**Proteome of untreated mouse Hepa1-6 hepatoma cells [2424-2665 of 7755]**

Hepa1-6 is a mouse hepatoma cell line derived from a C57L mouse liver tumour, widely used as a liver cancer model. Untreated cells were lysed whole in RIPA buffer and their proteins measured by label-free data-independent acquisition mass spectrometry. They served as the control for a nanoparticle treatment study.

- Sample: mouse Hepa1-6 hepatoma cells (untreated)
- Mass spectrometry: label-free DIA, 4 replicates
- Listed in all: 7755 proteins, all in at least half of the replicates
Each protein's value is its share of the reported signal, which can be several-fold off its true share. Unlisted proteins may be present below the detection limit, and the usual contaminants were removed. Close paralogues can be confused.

2424. Rrp15, RRP15-like protein [Q9CYX7]	50 ppm
2425. Haspin, Serine/threonine-protein kinase haspin [Q9Z0R0]	49 ppm
2426. Gcdh, Glutaryl-CoA dehydrogenase, mitochondrial [Q60759]	49 ppm
2427. Dnajb4, DnaJ homolog subfamily B member 4 [Q9D832]	49 ppm
2428. Spag7, Sperm-associated antigen 7 [Q7TNE3]	49 ppm
2429. Palld, Palladin [Q9ET54]	49 ppm
2430. Supt5h, Transcription elongation factor SPT5 [O55201]	49 ppm
2431. Wars2, Tryptophan--tRNA ligase, mitochondrial [Q9CYK1]	49 ppm
2432. Dap, Death-associated protein 1 [Q91XC8]	49 ppm
2433. Tspan3, Tetraspanin-3 [Q9QY33]	49 ppm
2434. Sco1, Protein SCO1 homolog, mitochondrial [Q5SUC9]	49 ppm
2435. Ube2g1, Ubiquitin-conjugating enzyme E2 G1 [P62254]	49 ppm
2436. Kdm3b, Lysine-specific demethylase 3B [Q6ZPY7]	49 ppm
2437. Pdlim7, PDZ and LIM domain protein 7 [Q3TJD7]	49 ppm
2438. Xrcc6, X-ray repair cross-complementing protein 6 [P23475]	49 ppm
2439. Galnt4, Polypeptide N-acetylgalactosaminyltransferase 4 [O08832]	49 ppm
2440. L3mbtl2, Lethal(3)malignant brain tumor-like protein 2 [P59178]	49 ppm
2441. Vac14, Protein VAC14 homolog [Q80WQ2]	49 ppm
2442. Aldh1a7, Aldehyde dehydrogenase, cytosolic 1 [O35945]	49 ppm
2443. Wbp11, WW domain-binding protein 11 [Q923D5]	49 ppm
2444. Atg101, Autophagy-related protein 101 [Q9D8Z6]	49 ppm
2445. Paip1, Polyadenylate-binding protein-interacting protein 1 [Q8VE62]	49 ppm
2446. Ppox, Protoporphyrinogen oxidase [P51175]	49 ppm
2447. Psmd10, 26S proteasome non-ATPase regulatory subunit 10 [Q9Z2X2]	49 ppm
2448. Cd47, Leukocyte surface antigen CD47 [Q61735]	49 ppm
2449. Lsr, Lipolysis-stimulated lipoprotein receptor [Q99KG5]	49 ppm
2450. Cdc42bpb, Serine/threonine-protein kinase MRCK beta [Q7TT50]	49 ppm
2451. Brd2, Bromodomain-containing protein 2 [Q7JJ13]	49 ppm
2452. Tnks1bp1, 182 kDa tankyrase-1-binding protein [P58871]	49 ppm
2453. Cstf2, Cleavage stimulation factor subunit 2 [Q8BIQ5]	49 ppm
2454. Thoc5, THO complex subunit 5 homolog [Q8BKT7]	49 ppm
2455. Hspa4l, Heat shock 70 kDa protein 4L [P48722]	49 ppm
2456. Rictor, Rapamycin-insensitive companion of mTOR [Q6QI06]	49 ppm
2457. Ubtf, Nucleolar transcription factor 1 [P25976]	49 ppm
2458. Imp4, U3 small nucleolar ribonucleoprotein protein IMP4 [Q8VHZ7]	49 ppm
2459. Plcg1, 1-phosphatidylinositol 4,5-bisphosphate phosphodiesterase gamma-1 [Q62077]	48 ppm
2460. Sh3bgrl3, SH3 domain-binding glutamic acid-rich-like protein 3 [Q91VW3]	48 ppm
2461. Thada, tRNA (32-2'-O)-methyltransferase regulator THADA [A8C756]	48 ppm
2462. U2surp, U2 snRNP-associated SURP motif-containing protein [Q6NV83]	48 ppm
2463. Mccc1, Methylcrotonoyl-CoA carboxylase subunit alpha, mitochondrial [Q99MR8]	48 ppm
2464. Guk1, Guanylate kinase [Q64520]	48 ppm
2465. Slc27a4, Long-chain fatty acid transport protein 4 [Q91VE0]	48 ppm
2466. Mrps2, Small ribosomal subunit protein uS2m [Q924T2]	48 ppm
2467. Tars2, Threonine--tRNA ligase, mitochondrial [Q3UQ84]	48 ppm
2468. Dgke, Diacylglycerol kinase epsilon [Q9R1C6]	48 ppm
2469. Plxnb2, Plexin-B2 [B2RXS4]	48 ppm
2470. Ndufaf2, NADH dehydrogenase [ubiquinone] 1 alpha subcomplex assembly factor 2 [Q59J78]	48 ppm
2471. Tmem120a, Transmembrane protein 120A [Q8C1E7]	48 ppm
2472. Tor1aip1, Torsin-1A-interacting protein 1 [Q921T2]	48 ppm
2473. Srgap2, SLIT-ROBO Rho GTPase-activating protein 2 [Q91Z67]	48 ppm
2474. Pwwp2b, PWWP domain-containing protein 2B [E9Q9M8]	48 ppm
2475. Rab21, Ras-related protein Rab-21 [P35282]	48 ppm
2476. Chic2, Cysteine-rich hydrophobic domain-containing protein 2 [Q9D9G3]	48 ppm
2477. Prrc1, Protein PRRC1 [Q3UPH1]	48 ppm
2478. Ttc5, Tetratricopeptide repeat protein 5 [Q99LG4]	48 ppm
2479. Tanc1, Protein TANC1 [Q0VGY8]	48 ppm
2480. Arid2, AT-rich interactive domain-containing protein 2 [E9Q7E2]	48 ppm
2481. Ogfr, Opioid growth factor receptor [Q99PG2]	48 ppm
2482. Gpx4, Phospholipid hydroperoxide glutathione peroxidase GPX4 [O70325]	48 ppm
2483. Wdfy1, WD repeat and FYVE domain-containing protein 1 [E9Q4P1]	48 ppm
2484. Pgm2l1, Glucose 1,6-bisphosphate synthase [Q8CAA7]	48 ppm
2485. Cpped1, Serine/threonine-protein phosphatase CPPED1 [Q8BFS6]	48 ppm
2486. Kif11, Kinesin-like protein KIF11 [Q6P9P6]	48 ppm
2487. Hace1, E3 ubiquitin-protein ligase HACE1 [Q3U0D9]	48 ppm
2488. Cks2, Cyclin-dependent kinases regulatory subunit 2 [P56390]	48 ppm
2489. Dnajc10, DnaJ homolog subfamily C member 10 [Q9DC23]	48 ppm
2490. Ik, Protein Red [Q9Z1M8]	48 ppm
2491. Tradd, Tumor necrosis factor receptor type 1-associated DEATH domain protein [Q3U0V2]	48 ppm
2492. Naa20, N-alpha-acetyltransferase 20 [P61600]	48 ppm
2493. Ahcyl1, S-adenosylhomocysteine hydrolase-like protein 1 [Q80SW1]	48 ppm
2494. Mib1, E3 ubiquitin-protein ligase MIB1 [Q80SY4]	48 ppm
2495. Antxr2, Anthrax toxin receptor 2 [Q6DFX2]	48 ppm
2496. Ube3a, Ubiquitin-protein ligase E3A [O08759]	48 ppm
2497. Edf1, Endothelial differentiation-related factor 1 [Q9JMG1]	47 ppm
2498. Acin1, Apoptotic chromatin condensation inducer in the nucleus [Q9JIX8]	47 ppm
2499. Dmxl1, DmX-like protein 1 [Q6PNC0]	47 ppm
2500. Tmx1, Thioredoxin-related transmembrane protein 1 [Q8VBT0]	47 ppm
2501. Gpd1l, Glycerol-3-phosphate dehydrogenase 1-like protein [Q3ULJ0]	47 ppm
2502. Ndufa12, NADH dehydrogenase [ubiquinone] 1 alpha subcomplex subunit 12 [Q7TMF3]	47 ppm
2503. Tmem259, Membralin [Q8CIV2]	47 ppm
2504. Llgl2, LLGL scribble cell polarity complex component 2 [Q3TJ91]	47 ppm
2505. Mpc2, Mitochondrial pyruvate carrier 2 [Q9D023]	47 ppm
2506. Itm2b, Integral membrane protein 2B [O89051]	47 ppm
2507. Cnot8, CCR4-NOT transcription complex subunit 8 [Q9D8X5]	47 ppm
2508. Lgals3bp, Galectin-3-binding protein [Q07797]	47 ppm
2509. Pih1d1, PIH1 domain-containing protein 1 [Q9CQJ2]	47 ppm
2510. Nit2, Omega-amidase NIT2 [Q9JHW2]	47 ppm
2511. Gid8, Glucose-induced degradation protein 8 homolog [Q9D7M1]	47 ppm
2512. Plgrkt, Plasminogen receptor (KT) [Q9D3P8]	47 ppm
2513. Hacd2, Very-long-chain (3R)-3-hydroxyacyl-CoA dehydratase 2 [Q9D3B1]	47 ppm
2514. Sipa1l1, Signal-induced proliferation-associated 1-like protein 1 [Q8C0T5]	47 ppm
2515. Ufl1, E3 UFM1-protein ligase 1 [Q8CCJ3]	47 ppm
2516. Sigirr, Single Ig IL-1-related receptor [Q9JLZ8]	47 ppm
2517. Ap3d1, AP-3 complex subunit delta-1 [O54774]	47 ppm
2518. Mindy1, Ubiquitin carboxyl-terminal hydrolase MINDY-1 [Q76LS9]	47 ppm
2519. Rab31, Ras-related protein Rab-31 [Q921E2]	47 ppm
2520. Hip1r, Huntingtin-interacting protein 1-related protein [Q9JKY5]	47 ppm
2521. Nipsnap3b, Protein NipSnap homolog 3B [Q9CQE1]	47 ppm
2522. Aga, N(4)-(beta-N-acetylglucosaminyl)-L-asparaginase [Q64191]	47 ppm
2523. Pon3, Serum paraoxonase/lactonase 3 [Q62087]	47 ppm
2524. Pold1, DNA polymerase delta catalytic subunit [P52431]	47 ppm
2525. Rbm15, RNA-binding protein 15 [Q0VBL3]	47 ppm
2526. Pgap1, GPI inositol-deacylase [Q3UUQ7]	47 ppm
2527. Ipo4, Importin-4 [Q8VI75]	47 ppm
2528. Dock7, Dedicator of cytokinesis protein 7 [Q8R1A4]	47 ppm
2529. Exoc3, Exocyst complex component 3 [Q6KAR6]	47 ppm
2530. Cask, Peripheral plasma membrane protein CASK [O70589]	47 ppm
2531. Tubg1, Tubulin gamma-1 chain [P83887]	47 ppm
2532. Ern1, Serine/threonine-protein kinase/endoribonuclease IRE1 [Q9EQY0]	47 ppm
2533. Mmgt1, ER membrane protein complex subunit 5 [Q8K273]	47 ppm
2534. Ercc6l, DNA excision repair protein ERCC-6-like [Q8BHK9]	47 ppm
2535. Igsf11, Immunoglobulin superfamily member 11 [P0C673]	47 ppm
2536. Kyat1, Kynurenine--oxoglutarate transaminase 1 [Q8BTY1]	47 ppm
2537. Sun1, SUN domain-containing protein 1 [Q9D666]	47 ppm
2538. Ccnk, Cyclin-K [O88874]	47 ppm
2539. Mtch1, Mitochondrial carrier homolog 1 [Q791T5]	47 ppm
2540. Myo1b, Unconventional myosin-Ib [P46735]	47 ppm
2541. Trip12, E3 ubiquitin-protein ligase TRIP12 [G5E870]	47 ppm
2542. Prpsap2, Phosphoribosyl pyrophosphate synthase-associated protein 2 [Q8R574]	47 ppm
2543. Kbtbd2, Kelch repeat and BTB domain-containing protein 2 [G3X9X1]	47 ppm
2544. Gtf3c1, General transcription factor 3C polypeptide 1 [Q8K284]	46 ppm
2545. Srp19, Signal recognition particle 19 kDa protein [Q9D7A6]	46 ppm
2546. Prrc2c, Protein PRRC2C [Q3TLH4]	46 ppm
2547. Hsdl2, Hydroxysteroid dehydrogenase-like protein 2 [Q2TPA8]	46 ppm
2548. Bcar3, Breast cancer anti-estrogen resistance protein 3 homolog [Q9QZK2]	46 ppm
2549. Atp6ap1, V-type proton ATPase subunit S1 [Q9R1Q9]	46 ppm
2550. Tbrg4, FAST kinase domain-containing protein 4 [Q91YM4]	46 ppm
2551. Ak4, Adenylate kinase 4, mitochondrial [Q9WUR9]	46 ppm
2552. Tpp1, Tripeptidyl-peptidase 1 [O89023]	46 ppm
2553. Itgav, Integrin alpha-V [P43406]	46 ppm
2554. Pcyox1l, Prenylcysteine oxidase 1-like [Q8C7K6]	46 ppm
2555. Dip2a, Disco-interacting protein 2 homolog A [Q8BWT5]	46 ppm
2556. Exosc8, Exosome complex component RRP43 [Q9D753]	46 ppm
2557. Lrrfip2, Leucine-rich repeat flightless-interacting protein 2 [Q91WK0]	46 ppm
2558. Frg1, Protein FRG1 [P97376]	46 ppm
2559. Smc3, Structural maintenance of chromosomes protein 3 [Q9CW03]	46 ppm
2560. Exoc4, Exocyst complex component 4 [O35382]	46 ppm
2561. Golm1, Golgi membrane protein 1 [Q91XA2]	46 ppm
2562. Sec62, Translocation protein SEC62 [Q8BU14]	46 ppm
2563. Cfdp1, Craniofacial development protein 1 [O88271]	46 ppm
2564. Larp7, La-related protein 7 [Q05CL8]	46 ppm
2565. Mndal, Myeloid cell nuclear differentiation antigen-like protein [D0QMC3]	46 ppm
2566. Rbbp9, Serine hydrolase RBBP9 [O88851]	46 ppm
2567. Dnm3, Dynamin-3 [Q8BZ98]	46 ppm
2568. Rabl6, Rab-like protein 6 [Q5U3K5]	46 ppm
2569. Cox7a2l, Cytochrome c oxidase subunit 7A2-like, mitochondrial [Q99KD6]	46 ppm
2570. Tmem205, Transmembrane protein 205 [Q91XE8]	46 ppm
2571. Pml, Protein PML [Q60953]	46 ppm
2572. Lig4, DNA ligase 4 [Q8BTF7]	46 ppm
2573. Dnajb1, DnaJ homolog subfamily B member 1 [Q9QYJ3]	46 ppm
2574. Med16, Mediator of RNA polymerase II transcription subunit 16 [Q6PGF3]	46 ppm
2575. Ndc1, Nucleoporin NDC1 [Q8VCB1]	46 ppm
2576. Morc2a, ATPase MORC2A [Q69ZX6]	46 ppm
2577. Stambp, STAM-binding protein [Q9CQ26]	46 ppm
2578. Clcn5, H(+)/Cl(-) exchange transporter 5 [Q9WVD4]	46 ppm
2579. Ldlrap1, Low density lipoprotein receptor adapter protein 1 [Q8C142]	46 ppm
2580. Smap, Small acidic protein [Q9R0P4]	46 ppm
2581. Rabepk, Rab9 effector protein with kelch motifs [Q8VCH5]	46 ppm
2582. Gmppb, Mannose-1-phosphate guanylyltransferase catalytic subunit beta [Q8BTZ7]	46 ppm
2583. Hdac7, Histone deacetylase 7 [Q8C2B3]	46 ppm
2584. Naxd, ATP-dependent (S)-NAD(P)H-hydrate dehydratase [Q9CZ42]	46 ppm
2585. Rnf114, E3 ubiquitin-protein ligase RNF114 [Q9ET26]	46 ppm
2586. Fkbp8, Peptidyl-prolyl cis-trans isomerase FKBP8 [O35465]	46 ppm
2587. Vwa8, von Willebrand factor A domain-containing protein 8 [Q8CC88]	46 ppm
2588. Brk1, Protein BRICK1 [Q91VR8]	46 ppm
2589. Gemin5, Gem-associated protein 5 [Q8BX17]	46 ppm
2590. Hdac2, Histone deacetylase 2 [P70288]	46 ppm
2591. Micall2, MICAL-like protein 2 [Q3TN34]	46 ppm
2592. Rock2, Rho-associated protein kinase 2 [P70336]	45 ppm
2593. Hgs, Hepatocyte growth factor-regulated tyrosine kinase substrate [Q99LI8]	45 ppm
2594. Bola1, BolA-like protein 1 [Q9D8S9]	45 ppm
2595. Nrdc, Nardilysin [Q8BHG1]	45 ppm
2596. Otud4, OTU domain-containing protein 4 [B2RRE7]	45 ppm
2597. Jup, Junction plakoglobin [Q02257]	45 ppm
2598. Brca1, Breast cancer type 1 susceptibility protein homolog [P48754]	45 ppm
2599. Lemd3, Inner nuclear membrane protein Man1 [Q9WU40]	45 ppm
2600. Ccs, Copper chaperone for superoxide dismutase [Q9WU84]	45 ppm
2601. Gsta4, Glutathione S-transferase A4 [P24472]	45 ppm
2602. Rpe, Ribulose-phosphate 3-epimerase [Q8VEE0]	45 ppm
2603. Ndufb11, NADH dehydrogenase [ubiquinone] 1 beta subcomplex subunit 11, mitochondrial [O09111]	45 ppm
2604. Rtn3, Reticulon-3 [Q9ES97]	45 ppm
2605. Pdia5, Protein disulfide-isomerase A5 [Q921X9]	45 ppm
2606. Psmf1, Proteasome inhibitor PI31 subunit [Q8BHL8]	45 ppm
2607. Auh, Methylglutaconyl-CoA hydratase, mitochondrial [Q9JLZ3]	45 ppm
2608. Src, Proto-oncogene tyrosine-protein kinase Src [P05480]	45 ppm
2609. Exosc9, Exosome complex component RRP45 [Q9JHI7]	45 ppm
2610. Ccdc6, Coiled-coil domain-containing protein 6 [D3YZP9]	45 ppm
2611. Pdlim1, PDZ and LIM domain protein 1 [O70400]	45 ppm
2612. Mrpl4, Large ribosomal subunit protein uL4m [Q9DCU6]	45 ppm
2613. Bdh1, D-beta-hydroxybutyrate dehydrogenase, mitochondrial [Q80XN0]	45 ppm
2614. Snx4, Sorting nexin-4 [Q91YJ2]	45 ppm
2615. Rap1gds1, Rap1 GTPase-GDP dissociation stimulator 1 [E9Q912]	45 ppm
2616. Lamtor2, Ragulator complex protein LAMTOR2 [Q9JHS3]	45 ppm
2617. Dnajc3, DnaJ homolog subfamily C member 3 [Q91YW3]	45 ppm
2618. Chmp7, Charged multivesicular body protein 7 [Q8R1T1]	45 ppm
2619. Mrpl18, Large ribosomal subunit protein uL18m [Q9CQL5]	45 ppm
2620. Txn2, Thioredoxin, mitochondrial [P97493]	45 ppm
2621. Iah1, Isoamyl acetate-hydrolyzing esterase 1 homolog [Q9DB29]	45 ppm
2622. Mov10, Putative helicase MOV-10 [P23249]	45 ppm
2623. Asah1, Acid ceramidase [Q9WV54]	45 ppm
2624. Cox7c, Cytochrome c oxidase subunit 7C, mitochondrial [P17665]	45 ppm
2625. Znf207, BUB3-interacting and GLEBS motif-containing protein ZNF207 [Q9JMD0]	45 ppm
2626. Znf281, Zinc finger protein 281 [Q99LI5]	45 ppm
2627. Cers5, Ceramide synthase 5 [Q9D6K9]	45 ppm
2628. Rps29, Small ribosomal subunit protein uS14 [P62274]	45 ppm
2629. Cyb5r1, NADH-cytochrome b5 reductase 1 [Q9DB73]	45 ppm
2630. Qki, KH domain-containing RNA-binding protein QKI [Q9QYS9]	45 ppm
2631. Ncoa5, Nuclear receptor coactivator 5 [Q91W39]	44 ppm
2632. Dph6, Diphthine--ammonia ligase [Q9CQ28]	44 ppm
2633. Mycbp2, E3 ubiquitin-protein ligase MYCBP2 [Q7TPH6]	44 ppm
2634. Stxbp1, Syntaxin-binding protein 1 [O08599]	44 ppm
2635. Hp1bp3, Heterochromatin protein 1-binding protein 3 [Q3TEA8]	44 ppm
2636. Ppp6r3, Serine/threonine-protein phosphatase 6 regulatory subunit 3 [Q922D4]	44 ppm
2637. Aim2, Interferon-inducible protein AIM2 [Q91VJ1]	44 ppm
2638. Rab8a, Ras-related protein Rab-8A [P55258]	44 ppm
2639. Opa3, Optic atrophy 3 protein homolog [Q505D7]	44 ppm
2640. Pfkfb2, 6-phosphofructo-2-kinase/fructose-2,6-bisphosphatase 2 [P70265]	44 ppm
2641. Zfp57, Zinc finger protein 57 [Q8C6P8]	44 ppm
2642. Ssh3, Protein phosphatase Slingshot homolog 3 [Q8K330]	44 ppm
2643. Thumpd3, tRNA (guanine(6)-N(2))-methyltransferase THUMP3 [P97770]	44 ppm
2644. Utp3, Something about silencing protein 10 [Q9JI13]	44 ppm
2645. Sh3pxd2b, SH3 and PX domain-containing protein 2B [A2AAY5]	44 ppm
2646. Ppp1r14b, Protein phosphatase 1 regulatory subunit 14B [Q62084]	44 ppm
2647. Mrpl15, Large ribosomal subunit protein uL15m [Q9CPR5]	44 ppm
2648. Snf8, Vacuolar-sorting protein SNF8 [Q9CZ28]	44 ppm
2649. Mrpl49, Large ribosomal subunit protein mL49 [Q9CQ40]	44 ppm
2650. Gnl1, Guanine nucleotide-binding protein-like 1 [P36916]	44 ppm
2651. Ndufa10, NADH dehydrogenase [ubiquinone] 1 alpha subcomplex subunit 10, mitochondrial [Q99LC3]	44 ppm
2652. Cdk2, Cyclin-dependent kinase 2 [P97377]	44 ppm
2653. Pik3ca, Phosphatidylinositol 4,5-bisphosphate 3-kinase catalytic subunit alpha isoform [P42337]	44 ppm
2654. Nt5c3a, Cytosolic 5'-nucleotidase 3A [Q9D020]	44 ppm
2655. Yme1l1, ATP-dependent zinc metalloprotease YME1L1 [O88967]	44 ppm
2656. Med14, Mediator of RNA polymerase II transcription subunit 14 [A2ABV5]	44 ppm
2657. Miga2, Mitoguardin 2 [Q8BK03]	44 ppm
2658. Dynlt1, Dynein light chain Tctex-type 1 [P51807]	44 ppm
2659. Ttc9c, Tetratricopeptide repeat protein 9C [Q810A3]	44 ppm
2660. Gfus, GDP-L-fucose synthase [P23591]	44 ppm
2661. Lrrc47, Leucine-rich repeat-containing protein 47 [Q505F5]	44 ppm
2662. Rabif, Guanine nucleotide exchange factor MSS4 [Q91X96]	44 ppm
2663. Dnajc9, DnaJ homolog subfamily C member 9 [Q91WN1]	44 ppm
2664. Braf, Serine/threonine-protein kinase B-raf [P28028]	44 ppm
2665. Birc6, Dual E2 ubiquitin-conjugating enzyme/E3 ubiquitin-protein ligase BIRC6 [O88738]	44 ppm